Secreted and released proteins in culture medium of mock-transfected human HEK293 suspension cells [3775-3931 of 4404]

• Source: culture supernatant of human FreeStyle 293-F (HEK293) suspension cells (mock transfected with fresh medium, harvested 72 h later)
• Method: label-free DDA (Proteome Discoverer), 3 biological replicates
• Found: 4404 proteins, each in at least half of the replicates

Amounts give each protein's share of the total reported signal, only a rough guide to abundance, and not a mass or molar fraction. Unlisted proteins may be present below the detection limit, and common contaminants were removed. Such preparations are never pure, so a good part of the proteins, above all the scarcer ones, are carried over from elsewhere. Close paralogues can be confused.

• TRAF6 (TNF receptor-associated factor 6)	2.8 ppm, annotated in: cytoplasm and cell cortex
• HIRIP3 (HIRA-interacting protein 3)	2.8 ppm, annotated in: nucleus
• MVB12A (Multivesicular body subunit 12A)	2.8 ppm
• POLE4 (DNA polymerase epsilon subunit 4)	2.8 ppm, annotated in: nucleus
• ACSL1 (Long-chain-fatty-acid--CoA ligase 1)	2.7 ppm, found in 2 of 3, annotated in: mitochondrion and peroxisome
• SAMM50 (Sorting and assembly machinery component 50 homolog)	2.7 ppm, annotated in: mitochondrion and cytoplasm
• ZFP91 (E3 ubiquitin-protein ligase ZFP91)	2.7 ppm, annotated in: nucleus
• CDC40 (Pre-mRNA-processing factor 17)	2.7 ppm
• RHOC (Rho-related GTP-binding protein RhoC)	2.7 ppm
• RIPK2 (Receptor-interacting serine/threonine-protein kinase 2)	2.7 ppm, annotated in: cytoplasm and cell membrane
• IMPACT (Protein IMPACT)	2.7 ppm, found in 2 of 3
• CYSTM1 (Cysteine-rich and transmembrane domain-containing protein 1)	2.7 ppm, annotated in: membrane
• SPECC1L (Cytospin-A)	2.7 ppm
• LUC7L (Putative RNA-binding protein Luc7-like 1)	2.7 ppm
• PPP1R10 (Serine/threonine-protein phosphatase 1 regulatory subunit 10)	2.7 ppm, annotated in: nucleus and chromosome
• SEC24B (Protein transport protein Sec24B)	2.7 ppm, annotated in: cytoplasmic vesicle and copii-coated vesicle membrane
• FBXO3 (F-box only protein 3)	2.7 ppm
• RHOB (Rho-related GTP-binding protein RhoB)	2.7 ppm, annotated in: late endosome membrane and cell membrane
• GTF2E2 (Transcription initiation factor IIE subunit beta)	2.7 ppm, found in 2 of 3, annotated in: nucleus
• SEPTIN10 (Septin-10)	2.7 ppm, annotated in: cytoplasm and cytoskeleton
• OGFR (Opioid growth factor receptor)	2.7 ppm, annotated in: cytoplasm and nucleus
• BTN2A1 (Butyrophilin subfamily 2 member A1)	2.7 ppm, annotated in: membrane
• IBA57 (Iron-sulfur cluster assembly factor IBA57, mitochondrial)	2.7 ppm, annotated in: mitochondrion
• CELF2 (CUGBP Elav-like family member 2)	2.6 ppm
• CARNMT1 (Carnosine N-methyltransferase)	2.6 ppm, annotated in: cytoplasm and cytosol
• GLIPR2 (Golgi-associated plant pathogenesis-related protein 1)	2.6 ppm, annotated in: Golgi
• TRIM24 (Transcription intermediary factor 1-alpha)	2.6 ppm, annotated in: nucleus and cytoplasm
• POLR3B (DNA-directed RNA polymerase III subunit RPC2)	2.6 ppm, annotated in: nucleus and cytoplasm
• CHEK1 (Serine/threonine-protein kinase Chk1)	2.6 ppm, annotated in: nucleus and chromosome
• NUP188 (Nucleoporin NUP188)	2.6 ppm, annotated in: nucleus and nuclear pore complex
• RPL7L1 (Ribosomal protein uL30-like)	2.6 ppm
• NCK2 (Cytoplasmic protein NCK2)	2.6 ppm, found in 2 of 3, annotated in: cytoplasm and endoplasmic reticulum
• PTRH2 (Aminoacyl-tRNA hydrolase)	2.6 ppm
• DUS2 (tRNA-dihydrouridine(20) synthase)	2.6 ppm
• UQCRH (Cytochrome b-c1 complex subunit 6, mitochondrial)	2.6 ppm, annotated in: mitochondrion
• RBM6 (RNA-binding protein 6)	2.6 ppm, found in 2 of 3, annotated in: nucleus
• CLPTM1 (Putative lipid scramblase CLPTM1)	2.6 ppm, found in 2 of 3, annotated in: membrane
• MRPL16 (Large ribosomal subunit protein uL16m)	2.6 ppm, annotated in: mitochondrion
• SIGMAR1 (Sigma non-opioid intracellular receptor 1)	2.6 ppm, found in 2 of 3, annotated in: nucleus and cytoplasmic vesicle
• SMG8 (Nonsense-mediated mRNA decay factor SMG8)	2.6 ppm
• SCAMP2 (Secretory carrier-associated membrane protein 2)	2.6 ppm, found in 2 of 3, annotated in: Golgi and recycling endosome membrane
• TBRG4 (FAST kinase domain-containing protein 4)	2.6 ppm, annotated in: mitochondrion
• RAB32 (Ras-related protein Rab-32)	2.6 ppm, found in 2 of 3, annotated in: mitochondrion and cytoplasmic vesicle
• TBC1D17 (TBC1 domain family member 17)	2.6 ppm, found in 2 of 3
• MRPL4 (Large ribosomal subunit protein uL4m)	2.6 ppm, annotated in: mitochondrion
• SLC25A10 (Mitochondrial dicarboxylate carrier)	2.6 ppm, annotated in: mitochondrion
• ECE1 (Endothelin-converting enzyme 1)	2.5 ppm, annotated in: cell membrane
• PRKAR2B (cAMP-dependent protein kinase type II-beta regulatory subunit)	2.5 ppm, found in 2 of 3, annotated in: cytoplasm and cell membrane
• PCYOX1L (Prenylcysteine oxidase-like)	2.5 ppm
• ELP4 (Elongator complex protein 4)	2.5 ppm
• SSR1 (Signal sequence receptor subunit alpha)	2.5 ppm, found in 2 of 3
• VPS51 (Vacuolar protein sorting-associated protein 51 homolog)	2.5 ppm, annotated in: Golgi and recycling endosome
• ATP11C (Phospholipid-transporting ATPase)	2.5 ppm
• MAVS (Mitochondrial antiviral-signaling protein)	2.5 ppm, annotated in: mitochondrion and peroxisome
• UQCC6 (Ubiquinol-cytochrome c reductase complex assembly factor 6)	2.5 ppm, annotated in: mitochondrion
• S100A13 (Protein S100-A13)	2.5 ppm, annotated in: cytoplasm and secreted
• CYB5A (Cytochrome b5)	2.5 ppm, annotated in: endoplasmic reticulum and microsome membrane
• CLASRP (CLK4-associating serine/arginine-rich protein)	2.5 ppm
• POLR3F (DNA-directed RNA polymerase III subunit RPC6)	2.5 ppm, annotated in: nucleus
• RELCH (RAB11-binding protein RELCH)	2.5 ppm
• SCD (Stearoyl-CoA desaturase)	2.5 ppm, found in 2 of 3, annotated in: endoplasmic reticulum
• ANKLE2 (Ankyrin repeat and LEM domain-containing protein 2)	2.5 ppm, annotated in: endoplasmic reticulum
• BRAT1 (Integrator complex assembly factor BRAT1)	2.5 ppm, annotated in: nucleus and cytoplasm
• TMEM109 (Voltage-gated monoatomic cation channel TMEM109)	2.5 ppm, annotated in: nucleus and endoplasmic reticulum
• ITSN1 (Intersectin-1)	2.5 ppm
• POP7 (Ribonuclease P protein subunit p20)	2.5 ppm, annotated in: nucleus and nucleolus
• ACTBL2 (Beta-actin-like protein 2)	2.5 ppm, annotated in: cytoplasm and cytoskeleton
• PBRM1 (Protein polybromo-1)	2.5 ppm, annotated in: nucleus
• SMARCA1 (SWI/SNF-related matrix-associated actin-dependent regulator of chromatin subfamily A member 1)	2.5 ppm, annotated in: nucleus and chromosome
• FRA10AC1 (Protein FRA10AC1)	2.5 ppm, annotated in: nucleus
• N4BP1 (NEDD4-binding protein 1)	2.5 ppm, annotated in: cytoplasm and cytosol
• ACOX1 (Peroxisomal acyl-coenzyme A oxidase 1)	2.5 ppm, annotated in: peroxisome
• BAG5 (BAG family molecular chaperone regulator 5)	2.5 ppm
• UNC119B (Protein unc-119 homolog B)	2.5 ppm, found in 2 of 3, annotated in: cell projection and cilium
• NKRF (NF-kappa-B-repressing factor)	2.5 ppm, annotated in: nucleus and nucleolus
• SIN3A (Paired amphipathic helix protein Sin3a)	2.4 ppm, found in 2 of 3, annotated in: nucleus and nucleolus
• NDUFAF3 (NADH dehydrogenase [ubiquinone] 1 alpha subcomplex assembly factor 3)	2.4 ppm, found in 2 of 3, annotated in: nucleus and mitochondrion
• CLGN (Calmegin)	2.4 ppm, annotated in: endoplasmic reticulum
• GID8 (Glucose-induced degradation protein 8 homolog)	2.4 ppm, found in 2 of 3, annotated in: cytoplasm and nucleus
• HSPB8 (Heat shock protein beta-8)	2.4 ppm, annotated in: cytoplasm and nucleus
• ATRX (Transcriptional regulator ATRX)	2.4 ppm, annotated in: nucleus and chromosome
• OTUD5 (OTU domain-containing protein 5)	2.4 ppm, annotated in: nucleus
• AHCYL2 (Adenosylhomocysteinase 3)	2.4 ppm, annotated in: cytoplasm and microsome
• ATP6V0A2 (V-type proton ATPase 116 kDa subunit a 2)	2.4 ppm, annotated in: cell membrane and endosome membrane
• RPAP2 (Putative RNA polymerase II subunit B1 CTD phosphatase RPAP2)	2.4 ppm, annotated in: cytoplasm and nucleus
• ERCC6L (DNA excision repair protein ERCC-6-like)	2.4 ppm, annotated in: chromosome and centromere
• SAMD4B (Protein Smaug homolog 2)	2.4 ppm
• UHRF1BP1 (Chromosome 6 open reading frame 107, isoform CRA_b)	2.4 ppm
• MRPL54 (Large ribosomal subunit protein mL54)	2.4 ppm, found in 2 of 3, annotated in: mitochondrion
• JUN (Transcription factor Jun)	2.4 ppm, found in 2 of 3, annotated in: nucleus
• MRPL48 (Large ribosomal subunit protein mL48)	2.4 ppm, annotated in: mitochondrion
• NES (Nestin)	2.4 ppm
• FKRP (Ribitol 5-phosphate transferase FKRP)	2.4 ppm, found in 2 of 3, annotated in: Golgi and secreted
• TRMT11 (tRNA (guanine(10)-N(2))-methyltransferase TRMT11)	2.4 ppm, found in 2 of 3, annotated in: cytoplasm
• PHF6 (PHD finger protein 6)	2.4 ppm, annotated in: nucleus and nucleolus
• CHSY1 (Chondroitin sulfate synthase 1)	2.3 ppm, annotated in: Golgi and secreted
• DCBLD2 (Discoidin, CUB and LCCL domain-containing protein 2)	2.3 ppm, annotated in: membrane
• SPAST (Spastin)	2.3 ppm, annotated in: membrane and endoplasmic reticulum
• NCOA5 (Nuclear receptor coactivator 5)	2.3 ppm, found in 2 of 3, annotated in: nucleus
• GCSH (Glycine cleavage system H protein, mitochondrial)	2.3 ppm
• UBE4A (Ubiquitin conjugation factor E4 A)	2.3 ppm, annotated in: cytoplasm
• SNX8 (Sorting nexin-8)	2.3 ppm, found in 2 of 3, annotated in: early endosome membrane
• DHX37 (Probable ATP-dependent RNA helicase DHX37)	2.3 ppm, found in 2 of 3, annotated in: nucleus and nucleolus
• MGA (MAX gene-associated protein)	2.3 ppm, annotated in: nucleus
• SLIT1 (Slit homolog 1 protein)	2.3 ppm, annotated in: secreted
• SORBS3 (Vinexin)	2.3 ppm
• ABCF3 (ATP-binding cassette sub-family F member 3)	2.3 ppm
• AGPS (Alkyldihydroxyacetonephosphate synthase, peroxisomal)	2.3 ppm, annotated in: peroxisome
• MPP2 (MAGUK p55 subfamily member 2)	2.3 ppm
• CDC20 (Cell division cycle protein 20 homolog)	2.3 ppm, annotated in: cytoplasm and cytoskeleton
• HSBP1 (Heat shock factor-binding protein 1)	2.3 ppm, found in 2 of 3, annotated in: nucleus
• AACS (Acetoacetyl-CoA synthetase)	2.3 ppm, found in 2 of 3, annotated in: cytoplasm and cytosol
• LRRC41 (Leucine-rich repeat-containing protein 41)	2.3 ppm
• UPF2 (Regulator of nonsense transcripts 2)	2.3 ppm, annotated in: cytoplasm and perinuclear region
• XAB2 (Pre-mRNA-splicing factor SYF1)	2.3 ppm, found in 2 of 3, annotated in: nucleus
• FYCO1 (FYVE and coiled-coil domain-containing protein 1)	2.3 ppm, annotated in: cytoplasmic vesicle and autophagosome
• WIPF2 (WAS/WASL-interacting protein family member 2)	2.3 ppm, annotated in: cytoplasm and cytoskeleton
• ATP5PF (ATP synthase peripheral stalk subunit F6, mitochondrial)	2.3 ppm, annotated in: mitochondrion
• NSA2 (Ribosome biogenesis protein NSA2 homolog)	2.3 ppm, annotated in: nucleus and nucleolus
• ADGRA3 (Adhesion G protein-coupled receptor A3)	2.3 ppm, annotated in: membrane
• FAM241A (Uncharacterized protein FAM241A)	2.3 ppm, annotated in: membrane
• SFXN4 (Sideroflexin-4)	2.3 ppm, found in 2 of 3, annotated in: mitochondrion
• NUP85 (Nuclear pore complex protein Nup85)	2.2 ppm, annotated in: nucleus and nuclear pore complex
• UPP1 (Uridine phosphorylase 1)	2.2 ppm, found in 2 of 3
• GTF2A1 (Transcription initiation factor IIA subunit 1)	2.2 ppm, annotated in: nucleus
• PCLAF (PCNA-associated factor)	2.2 ppm, annotated in: nucleus and cytoplasm
• VHL (von Hippel-Lindau disease tumor suppressor)	2.2 ppm, annotated in: cytoplasm and cell membrane
• ARHGAP5 (Rho GTPase-activating protein 5)	2.2 ppm, annotated in: cytoplasm and cell membrane
• SMAD2 (Mothers against decapentaplegic homolog 2)	2.2 ppm, annotated in: cytoplasm and nucleus
• FOXK1 (Forkhead box protein K1)	2.2 ppm, annotated in: nucleus and cytoplasm
• HINT2 (Adenosine 5'-monophosphoramidase HINT2)	2.2 ppm, annotated in: mitochondrion
• SYF2 (Pre-mRNA-splicing factor SYF2)	2.2 ppm, annotated in: nucleus
• KGD4 (Alpha-ketoglutarate dehydrogenase component 4)	2.2 ppm, annotated in: mitochondrion
• HSF1 (Heat shock factor protein 1)	2.2 ppm, found in 2 of 3
• GNL2 (Nucleolar GTP-binding protein 2)	2.2 ppm, annotated in: nucleus and nucleolus
• HMGCL (Hydroxymethylglutaryl-CoA lyase, mitochondrial)	2.2 ppm, annotated in: mitochondrion and peroxisome
• MKRN2 (E3 ubiquitin-protein ligase makorin-2)	2.2 ppm, annotated in: cytoplasm and nucleus
• GPD2 (Glycerol-3-phosphate dehydrogenase, mitochondrial)	2.2 ppm, found in 2 of 3, annotated in: mitochondrion
• CFI (Complement factor I)	2.2 ppm, annotated in: secreted and extracellular space
• ZNF598 (E3 ubiquitin-protein ligase ZNF598)	2.2 ppm, found in 2 of 3
• NDUFS4 (NADH dehydrogenase [ubiquinone] iron-sulfur protein 4, mitochondrial)	2.2 ppm, annotated in: mitochondrion
• MGME1 (Mitochondrial genome maintenance exonuclease 1)	2.2 ppm, annotated in: mitochondrion
• ZDHHC5 (Palmitoyltransferase ZDHHC5)	2.1 ppm, found in 2 of 3, annotated in: cell membrane and synapse
• EXOSC1 (Exosome complex component CSL4)	2.1 ppm, annotated in: nucleus and nucleolus
• DHX8 (ATP-dependent RNA helicase DHX8)	2.1 ppm, annotated in: nucleus
• RAB3B (Ras-related protein Rab-3B)	2.1 ppm, found in 2 of 3, annotated in: cell membrane and Golgi
• PHYH (Phytanoyl-CoA dioxygenase, peroxisomal)	2.1 ppm, annotated in: peroxisome
• RAVER2 (Ribonucleoprotein PTB-binding 2)	2.1 ppm, annotated in: nucleus and cytoplasm
• CRELD1 (Protein disulfide isomerase CRELD1)	2.1 ppm
• ACTR1B (Beta-centractin)	2.1 ppm, annotated in: cytoplasm and cytoskeleton
• RNF213 (E3 ubiquitin-protein ligase RNF213)	2.1 ppm
• EML1 (Echinoderm microtubule-associated protein-like 1)	2.1 ppm
• MRPS23 (28S ribosomal protein S23, mitochondrial)	2.1 ppm
• DNAJC17 (DnaJ homolog subfamily C member 17)	2.1 ppm, annotated in: cytoplasm and nucleus
• PPP2R2D (Serine/threonine-protein phosphatase 2A 55 kDa regulatory subunit B delta isoform)	2.1 ppm, annotated in: cytoplasm
• SH3KBP1 (SH3 domain-containing kinase-binding protein 1)	2.1 ppm, found in 2 of 3, annotated in: cytoplasm and cytoskeleton
• MRPL57 (Large ribosomal subunit protein mL63)	2.1 ppm, found in 2 of 3, annotated in: mitochondrion